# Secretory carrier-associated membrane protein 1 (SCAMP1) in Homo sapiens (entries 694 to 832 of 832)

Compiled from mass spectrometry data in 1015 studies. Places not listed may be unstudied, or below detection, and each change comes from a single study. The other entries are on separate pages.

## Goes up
primary human coronary artery endothelial cells cultured for 7 days; 1% O2 vs 20% O2 for 7 days: 1.5-fold (n=5)
10-week cortical organoids differentiated from human induced pluripotent stem cells vs human induced pluripotent stem cells (UCLiOO017-A-1 line); cortical organoids (IDMA medium) vs undifferentiated iPSCs: 3.3-fold (n=3)
10-week cortical organoids differentiated from human induced pluripotent stem cells vs human induced pluripotent stem cells (UCLiOO017-A-1 line); cortical organoids (BrainPhys medium) vs undifferentiated iPSCs: 3.2-fold (n=3)
cultured human cells; STM METTL3 inhibitor vs DMSO: 1.5-fold (n=4)
human neural stem cells differentiated in culture for 14 days vs human neural stem cells in culture; 14 days of differentiation (PBS) vs undifferentiated: 2.6-fold (n=3)
human neocortex-derived neuroepithelial stem cell cultures; 60 days of differentiation vs undifferentiated stem cells: 3.2-fold (n=3)
human neocortex-derived neuroepithelial stem cell cultures; 90 days of differentiation vs undifferentiated stem cells: 2.9-fold (n=3)
human neocortex-derived neuroepithelial stem cell cultures; 120 days of differentiation vs undifferentiated stem cells: 2.8-fold (n=2)
human HT-1080 fibrosarcoma cells; miR-940 overexpression vs control pre-miR transfection: 1.5-fold (n=4)
human Huh7 hepatoma cells; MERS-CoV infection (24 h) vs mock: 1.6-fold (n=3)
human hiPSC-derived Ngn2-induced neurons vs human hiPSCs; Ngn2-induced neurons (18 days) vs hiPSCs: 3.3-fold (n=2)
human iPSC-derived NGN2-induced glial-free excitatory neurons (igNeurons) differentiated from iPSCs; 9 days of differentiation vs undifferentiated iPSCs: 4.3-fold (n=3)
human iPSC-derived NGN2-induced glial-free excitatory neurons (igNeurons) differentiated from iPSCs; day 40 neurons vs undifferentiated iPSCs: 10-fold (n=3)
human iPSC-derived cells carrying doxycycline-inducible NGN2, cultured feeder-free; day 7 of neuronal induction vs undifferentiated iPSCs: 2.1-fold (n=3)
human iPSC-derived cells carrying doxycycline-inducible NGN2, cultured feeder-free; day 14 of neuronal induction vs undifferentiated iPSCs: 3.1-fold (n=3)
small extracellular vesicles from the supernatant of human iPSC-derived astrocytes; JC polyomavirus infection (day 14) vs mock infection: 1.5-fold (n=4)
small extracellular vesicles from the supernatant of human iPSC-derived astrocytes; JC polyomavirus infection (day 21) vs mock infection: 1.7-fold (n=4)
human KOLF2.1J iPSCs differentiated into neurons in culture; day 21 of neuronal differentiation vs undifferentiated iPSCs: 1.6-fold (n=5)
human KOLF2.1J iPSCs differentiated into neurons in culture; day 28 of neuronal differentiation vs undifferentiated iPSCs: 1.7-fold (n=5)
human Ff-I01 iPSCs differentiated into hepatocyte-like cells in 2D culture; day 11 of differentiation vs day 0 iPSCs: 1.4-fold (n=3)
human Ff-I01 iPSCs differentiated into hepatocyte-like cells in 2D culture; day 13 of differentiation vs day 0 iPSCs: 1.4-fold (n=3)
human Ff-I01 iPSCs differentiated into hepatocyte-like cells in 2D culture; day 17 of differentiation vs day 0 iPSCs: 1.6-fold (n=2)
lysosomes isolated by Lyso-IP from human K562 CRISPRi cells (total lysosomal extract); ATP6V1E1 knockdown vs non-targeting control: 1.4-fold (n=3)
adjacent non-tumour kidney tissue from patients with chromophobe renal cell carcinoma; chromophobe renal cell carcinoma tumour vs adjacent healthy kidney tissue: 2.4-fold (n=10)
liver tissue from patients with hepatocellular carcinoma; hepatocellular carcinoma tumor vs adjacent non-tumor tissue: 1.6-fold (n=124)
human LNCaP prostate cancer cells vs human RWPE-1 benign prostate epithelial cells; LNCaP prostate cancer cells vs benign RWPE-1 cells, both in MEM: 2.5-fold (n=3)
human MCF7 breast cancer cells; STARD7 shRNA knockdown vs control shRNA: 1.7-fold (n=3)
human MDA-MB-231 triple-negative breast cancer cells; cisplatin-resistant vs cisplatin-sensitive: 1.6-fold (n=3)
human MDA-MB-231 breast cancer cells; palbociclib (7 days) vs DMSO, in serum-containing medium: 1.8-fold (n=2)
human MDA-MB-231 breast cancer cells; palbociclib (7 days) vs DMSO, serum-free medium for the last 24 h: 1.7-fold (n=3)
human PaTu-8902 pancreatic cancer cells; 500 nM brequinar (7 days) vs DMSO: 1.3-fold (n=3)
human PaTu-8902 pancreatic cancer cells; 5 uM brequinar (7 days) vs DMSO: 1.5-fold (n=3)
human PC3 prostate cancer cells vs human RWPE-1 benign prostate epithelial cells; PC3 prostate cancer cells vs benign RWPE-1 cells, both in MEM: 1.6-fold (n=3)
human RPE1 cells arrested in G1 with palbociclib; palbociclib 6 days vs 2 days: 1.5-fold (n=3)
human SH-SY5Y neuroblastoma cells; differentiation for 10 days vs undifferentiated, wild type: 1.8-fold (n=3)
patient-derived SU-DIPGXIII diffuse midline glioma cells; FB23-2 (8 µM, 24 h) vs DMSO: 1.6-fold (n=3)
PMA-differentiated human THP-1 macrophages vs human THP-1 cells; PMA-differentiated M0 macrophages vs undifferentiated THP-1 monocytes: 1.5-fold (n=3)
human U251 glioblastoma cells under continuous temozolomide treatment; temozolomide for 6 days vs untreated: 1.6-fold (n=5)
human WI-38 fibroblast cells; aging vs control: 1.8-fold

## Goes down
human HCCLM3 hepatocellular carcinoma cells; TGFB1 (10 ng/mL, 48 h) vs untreated: 1.9-fold (n=3)
human HEK-293 cells with a doxycycline-inducible GFP-TDP-43 wild type transgene; doxycycline induction of GFP-TDP-43 wild type vs uninduced: 2-fold (n=4)
human HEK293T cells; MARCHF6 knockout vs non-targeting control: 1.7-fold (n=3)
human HT-1080 fibrosarcoma cells; RSL3 vs vehicle (DMSO): 1.4-fold (n=3)
human HT-29 colorectal adenocarcinoma cells; 25 µM mitragynine (24 h) vs DMSO vehicle: 1.9-fold (n=5)
human HT-29 colorectal adenocarcinoma cells; 50 µM mitragynine (24 h) vs DMSO vehicle: 1.6-fold (n=5)
infrarenal abdominal aorta tissue from human adults; aneurysm tissue without thrombus vs control aorta: 3-fold (n=5)
macrophages differentiated from human induced pluripotent stem cells; IFNγ plus LPS (48 h) vs untreated: 1.8-fold (n=3)
human KOLF2.1J iPSCs differentiated into neurons in culture; day 3 of neuronal differentiation vs undifferentiated iPSCs: 3.2-fold (n=5)
human KOLF2.1J iPSCs differentiated into neurons in culture; day 7 of neuronal differentiation vs undifferentiated iPSCs: 2.1-fold (n=5)
human iPSC-derived (KOLF2.1J) neurons differentiated for 21 days; H1N1 (MOI 5, 5 days) vs mock infection: 1.5-fold (n=3)
kidney organoids differentiated from human induced pluripotent stem cells; day 34 vs day 22 of differentiation: 1.5-fold (n=3)
left ventricular myocardial tissue of human adults; aortic valve stenosis vs mitral valve regurgitation: 1.7-fold (n=17)
human LM3 hepatocellular carcinoma cells; MALAT1 knockdown vs negative control: 1.9-fold (n=3)
extracellular vesicles secreted by human MOLM-14 acute myeloid leukemia cells; 10 nM crenolanib plus 50 nM HPI-1 vs DMSO control: 1.4-fold (n=3)
in vitro polarized macrophages derived from blood monocytes of healthy donors; M1 polarization (LPS + IFN-gamma) vs M2 polarization (IL-4 + IL-13): 1.7-fold (n=3)
human RD embryonal rhabdomyosarcoma cells; STAU1 knockdown vs control: 1.6-fold (n=3)
human induced pluripotent stem cell-derived retinal pigment epithelium monolayers; 48 h after enzymatic dissociation vs undissociated monolayer: 1.3-fold (n=3)
human SEM B-cell acute lymphoblastic leukemia cells carrying an auxin-inducible degron on CTCF; CTCF degradation by IAA (48 h) vs untreated: 1.3-fold (n=3)
human SH-SY5Y neuroblastoma cells; differentiated vs undifferentiated, wild type: 1.7-fold (n=3)
tissue-engineered human veins; reconditioning with whole blood vs decellularized: 1.3-fold (n=15)
human WERI-RB1 retinoblastoma cells; etoposide-resistant WERI-ETOR vs parental WERI-RB1: 2.6-fold (n=5)

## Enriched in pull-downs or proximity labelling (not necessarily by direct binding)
streptavidin pull-downs from human 16HBE bronchial epithelial cells; CAR-BirA BioID vs control construct: quantified only in CAR-BirA (n=4)
streptavidin pull-downs from human A2780 ovarian cancer cells expressing mycBirA*; mycBirA*-Rab11a vs mycBirA* alone: quantified only in Rab11a (n=4)
streptavidin pull-downs from human A2780 ovarian cancer cells expressing mycBirA*; mycBirA*-Rab25 vs mycBirA* alone: quantified only in Rab25 (n=4)
anti-HA pull-downs from human A549 cells expressing HA-tagged viral proteins; HA-SARS-CoV-2 ORF3 pull-down vs control pull-down: quantified only in SARS2 ORF3 (n=4)
anti-HA pull-downs from human A549 cells expressing HA-tagged viral proteins; HA-SARS-CoV ORF3a pull-down vs control pull-down: quantified only in SARS ORF3a (n=4)
anti-HA pull-downs from human A549 cells expressing HA-tagged viral proteins; HA-SARS-CoV-2 NSP6 pull-down vs control pull-down: quantified only in SARS2 NSP6 (n=4)
PhastID proximity-labeling streptavidin pull-downs from human A549 cells; KRAS G12D PhastID pull-down vs no-bait control: 3.1-fold (n=3)
streptavidin pull-downs of biotinylated proteins from CD9-knockout human A549 lung epithelial cells; CD9-TurboID vs cytosolic TurboID, 30 min biotin: 4.6-fold (n=3)
streptavidin pull-downs of biotinylated proteins from CD9-knockout human A549 lung epithelial cells; CD9-TurboID vs cytosolic TurboID, 60 min biotin: 12-fold (n=3)
streptavidin pull-downs of biotinylated proteins from CD9-knockout human A549 lung epithelial cells; CD9-TurboID vs cytosolic TurboID, 240 min biotin: 12-fold (n=3)
anti-V5 nanobody pull-downs from Toxoplasma gondii ME49-infected human foreskin fibroblasts; V5-MOSPD2 pull-down vs untagged control pull-down: quantified only in V5-MOSPD2 bait (n=2)
anti-GFP pull-downs from human HEK293 cells expressing ZCCHC4-GFP vs anti-GFP pull-downs from human HEK293 cells expressing GFP; ZCCHC4-GFP pull-down vs GFP alone: quantified only in ZCCHC4-GFP (n=6)
streptavidin pull-downs of biotinylated proteins from human HEK293 cells; APEX2-CFTR WT pull-down vs non-transfected cells: quantified only in APEX2-CFTR WT (n=3)
streptavidin pull-downs of biotinylated proteins from human HEK293 cells; TurboID-CFTR WT pull-down vs non-transfected cells: 13-fold (n=4)
streptavidin pull-downs of APEX2-biotinylated proteins from human HEK293 Flp-In cells; DOR-APEX2 pull-down vs cytoplasmic GFP-APEX2 pull-down, both with non-targeting siRNA: 4.3-fold (n=3)
Strep-Tactin pull-downs from human HEK293 cells with doxycycline-induced tagged protein expression; SLC12A6 pull-down vs GFP-SH control pull-down: 21-fold (n=2)
streptavidin pull-downs of miniTurbo proximity labelling in human Flp-In T-REx 293 cells; LYN-miniTurbo pull-down vs GFP-miniTurbo, both DMSO: 4.3-fold (n=3)
GFP-Trap pull-downs from human HEK293 cells overexpressing EGFP-tagged constructs; EGFP-MAST1 truncation mast27 pull-down vs EGFP alone: 22-fold (n=3)
GFP-Trap pull-downs from human HEK293 cells overexpressing EGFP-tagged constructs; EGFP-MAST1 truncation mast116 pull-down vs EGFP alone: 21-fold (n=3)
GFP-Trap pull-downs from human HEK293 cells overexpressing EGFP-tagged constructs; EGFP-MAST1 truncation mast168 pull-down vs EGFP alone: 21-fold (n=3)
streptavidin pull-downs of biotinylated proteins from human Flp-In T-REx 293 cells expressing TurboID fusions; TurboID-TMEM192 vs cytosolic TurboID-NES, both after starvation and replenishment: 8.4-fold (n=3)
probe-labelled, click-enriched proteins from human HEK293T cells overexpressing ZDHHC15; ZDHHC15(Y184G) vs wild-type ZDHHC15, both labelled with 20-cPr probe: 3.5-fold (n=4)
probe-labelled, click-enriched proteins from human HEK293T cells overexpressing ZDHHC20; ZDHHC20(Y181G) vs wild-type ZDHHC20, both labelled with 18-Bz probe: 3.9-fold (n=4)
NeutrAvidin pull-downs of clicked lipid-probe-labelled proteins from human HEK293T cells; YnPal probe vs palmitic acid control: 4.7-fold (n=2)
acyl-biotin exchange pull-downs from human HEK293T cells; with hydroxylamine vs without hydroxylamine: 35-fold (n=2)
click chemistry streptavidin pull-downs (hydroxylamine eluted) from human HEK293T cells; alk-16 labelling vs DMSO, both hydroxylamine eluted: quantified only in alk-16 (n=3)
streptavidin pull-downs of APEX2-biotinylated proteins from human HEK293T cells; late endosome/lysosome APEX2 (LAMTOR1) vs cytosolic APEX2 (NES): 3.8-fold (n=3)
anti-FLAG pull-downs from human HEK293T cells co-expressing PLD3 and FICD; PLD3-FLAG pull-down vs untagged PLD3 control: quantified only in PLD3-FLAG bait (n=3)
streptavidin pull-downs from human HEK293 T-REx cells expressing BirA*-FLAG fusions, induced with tetracycline and treated with biotin; EPHA2-BirA*-FLAG BioID vs YFP-BirA*-FLAG control: quantified only in EPHA2 BioID (n=3)
immunoprecipitates from human induced pluripotent stem cells; anti-G9a pull-down vs control IgG pull-down: quantified only in G9a IP (n=3, technical repeats)
streptavidin pull-downs of biotinylated proteins from human Jurkat T cells; Kv1.3-TurboID fusion pull-down vs non-TurboID control pull-down: quantified only in Kv1.3-TurboID (n=3)
anti-GFP pull-downs from human MCF-7 cells overexpressing GFP-tagged proteins vs anti-GFP pull-downs from human MCF-7 cells overexpressing GFP; GFP-TSPN6 pull-down vs GFP alone: 390-fold (n=4)
probe-labelled, click-enriched proteins from human MDA-MB-231 cells overexpressing ZDHHC20; ZDHHC20(Y181G) vs wild-type ZDHHC20, both labelled with 18-Bz probe: quantified only in Y181G mutant (n=4)
streptavidin pull-downs of biotinylated proteins from human MRC-5/hTERT lung fibroblasts expressing TurboID fusions; IFNAR1-TurboID vs Lyn11-GFP-TurboID, no IFN-α2: 2.9-fold (n=2)
streptavidin pull-downs of biotinylated proteins from human MRC-5/hTERT lung fibroblasts expressing TurboID fusions; IFNAR1-TurboID vs Lyn11-GFP-TurboID, both with IFN-α2 for 20 min: 3-fold (n=3)
streptavidin pull-downs of biotinylated proteins from human MRC-5/hTERT lung fibroblasts expressing TurboID fusions; IFNAR1-TurboID vs Lyn11-GFP-TurboID, both with IFN-α2 for 60 min: 2.2-fold (n=3)
streptavidin pull-downs from human cells with doxycycline-induced NRAS Q61R expression after 14 days of senescence induction; 673A-Ald probe pull-down vs DMSO no-probe control: quantified only in 673A-Ald probe (n=4)
streptavidin pull-downs from human cells with doxycycline-induced NRAS Q61R expression after 14 days of senescence induction; 673A-MA probe pull-down vs DMSO no-probe control: quantified only in 673A-MA probe (n=4)
probe-labelled, click-enriched proteins from human PANC-1 cells overexpressing ZDHHC15; ZDHHC15(Y184G) vs wild-type ZDHHC15, both labelled with 20-cPr probe: 4.8-fold (n=4)
probe-labelled, click-enriched proteins from human PANC-1 cells overexpressing ZDHHC20; ZDHHC20(Y181G) vs wild-type ZDHHC20, both labelled with 18-Bz probe: 8.1-fold (n=4)
Ni-NTA pull-downs of BARD1-TULIP2 ubiquitin conjugates from human RPE1 TP53-knockout cells; wild-type BARD1-TULIP2 vs DeltaGG BARD1-TULIP2: 2.2-fold (n=4)
biotin-azide Neutravidin pull-downs of photo-crosslinked probe-labelled proteins from human SJSA-1 cells; PP-2 probe (5 µM) vs null probe (20 µM): 2.3-fold (n=4)
streptavidin pull-downs from VPS37A knockout human U-2 OS cells expressing FLAG-APEX2, starved for 90 min; APEX2-LC3B pull-down vs APEX2 alone: quantified only in APEX2-LC3B (n=3)
streptavidin pull-downs of biotinylated proteins from human umbilical vein endothelial cells (HUVEC); Rab27a-APEX2 pull-down vs NES-APEX2 pull-down: 2.7-fold (n=3)
streptavidin pull-downs of biotinylated proteins from human umbilical vein endothelial cells (HUVEC); Rab3b-APEX2 pull-down vs NES-APEX2 pull-down: 2.2-fold (n=3)

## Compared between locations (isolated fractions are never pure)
extracellular vesicles isolated by density gradient from postmortem brain tissue of individuals with Alzheimer's disease; density fraction 7 (mitochondria-enriched EVs) vs fraction 4 (endo-lysosomal-enriched EVs): 2.2-fold lower (n=8)
extracellular vesicles isolated by density gradient from postmortem brain tissue of individuals with Alzheimer's disease; density fraction 8 vs fraction 1: 3.2-fold lower (n=5)
Homo sapiens CD4+ T cells; membrane/organelle fraction vs cytosol, resting cells: 3.8-fold higher (n=3)
Homo sapiens cultured cells; nucleus vs cytoplasm in mock-infected cells: 18-fold lower (n=4)
Homo sapiens; fibroblasts vs embryonic stem cells: 1.9-fold higher (n=3)
Homo sapiens HBMEC/ciB cells; plasma membrane vs crude membrane in HBMEC/ciB cells: 1.6-fold higher (n=3)
Homo sapiens HEK293F cells; nuclear fraction vs cytoplasmic fraction: 3.8-fold lower (n=4)
human HEK293T cells expressing cleavable epitope-tagged REEP5; microsomes vs cell lysate: 3.5-fold higher (n=3)
human HEK293T cells expressing cleavable epitope-tagged SEC61b; microsomes vs cell lysate: 3.2-fold higher (n=3)
Homo sapiens; hepatic stellate cells vs hepatocytes: 6.3-fold higher (n=3)
Homo sapiens; HLE cells vs PH5CH hepatocytes: 2.2-fold higher (n=3)
Homo sapiens; Huh-7 Lunet hepatoma cells vs HEK293 cells: quantified only in HEK293 (n=4)
Homo sapiens iPSC-derived cortical neurons; neurites vs somata, wild-type ZNF804A: 1.8-fold higher (n=5)
extracellular vesicles from conditioned medium of human Jurkat cells; 100,000 g pellet vs 10,000 g pellet: 2-fold higher (n=3)
Homo sapiens; liver sinusoidal endothelial cells vs hepatocytes: 2.7-fold higher (n=3)
extracellular vesicles from human MDA-MB-231 breast cancer cells; MoVes vs small EVs: 2.4-fold lower (n=3)
human neural stem cells; nucleus vs cytosol: 1.9-fold higher (n=4)
Homo sapiens; hSYN1::dTomato+ neurons vs SOX2::EGFP+ progenitors at day 60: 1.7-fold higher (n=3)
Homo sapiens; hSYN1::dTomato+ neurons vs SOX2::EGFP+ progenitors at day 90: 1.6-fold higher (n=3)
Homo sapiens; hSYN1::dTomato+ neurons vs SOX2::EGFP+ progenitors at day 120: 1.3-fold higher (n=3)
Homo sapiens; islets vs exocrine tissue, non-pregnant: 2.5-fold higher (n=6)
Homo sapiens trophectoderm stem cells; extruded nanovesicles vs whole cell lysate: 1.8-fold higher (n=5)

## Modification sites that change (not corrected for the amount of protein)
K334 ubiquitylation (GlyGly on lysine) (O15126): left atrial appendage tissue of patients undergoing cardiac valve surgery; atrial fibrillation vs sinus rhythm: 1.9-fold higher (n=3)
K334 ubiquitination (GlyGly on lysine) (O15126): human TMD8 B-cell lymphoma cells; CSK inhibitor (5 min) vs DMSO: 1.8-fold higher (n=2)
K89 ubiquitination (GlyGly-Lys) (O15126): human A549-ACE2 cells; SARS-CoV-2 infection (24 h) vs mock: 4.5-fold higher (n=4)
K89 ubiquitylation (GlyGly on lysine) (O15126): left atrial appendage tissue of patients undergoing cardiac valve surgery; atrial fibrillation vs sinus rhythm: 1.7-fold higher (n=3)
S112 phosphorylation (O15126): human pancreatic ductal adenocarcinoma cells; copanlisib plus subasumstat (24 h) vs vehicle control (24 h): 2.1-fold higher (n=3)
S112 phosphorylation (O15126): human RPE-1 retinal pigment epithelial cells; DYRK1A(WT)-SFB overexpression vs parental: 1.6-fold lower (n=4)
S112 phosphorylation (O15126): human RPE-1 retinal pigment epithelial cells; kinase-dead DYRK1A(K188R)-SFB vs wild-type DYRK1A-SFB overexpression: 1.7-fold higher (n=4)
T45 phosphorylation (O15126): human RPE-1 retinal pigment epithelial cells; DYRK1A(WT)-SFB overexpression vs parental: 2.1-fold higher (n=4)
T45 phosphorylation (O15126): human RPE-1 retinal pigment epithelial cells; kinase-dead DYRK1A(K188R)-SFB vs wild-type DYRK1A-SFB overexpression: 2.1-fold lower (n=4)
Y73 phosphotyrosine (O15126): washed blood platelets from healthy adult volunteers; CRP-XL (10 µg/ml, 5 min) vs resting: 2.7-fold higher (n=5)
Y73 phosphorylation (O15126): human cardiac myocytes (HCM) in culture; 10% serum (10 min) vs untreated: 1.9-fold higher (n=4)